rbcL – Ribulose bisphosphate carboxylase large chain in Glycine max [P27066]

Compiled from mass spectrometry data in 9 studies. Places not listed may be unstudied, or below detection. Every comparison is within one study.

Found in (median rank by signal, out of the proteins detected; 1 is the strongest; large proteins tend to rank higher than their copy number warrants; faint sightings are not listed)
- leaf; #1 of 1800 (4 studies)
- leaf (Glycine max with Tetranychus urticae); #1 of 840 (1 study)
- root; #77 of 5500 (1 study)
- alternative protein food; #75 of 4300 (1 study)
- seed; #120 of 3500 (1 study)
- miso (microbial community with Glycine max); #100 of 1200 (1 study)
- radicle; #200 of 3100 (1 study)
- tempeh (microbial community with Glycine max); #440 of 1100 (1 study)
- tofu; #770 of 1300 (1 study)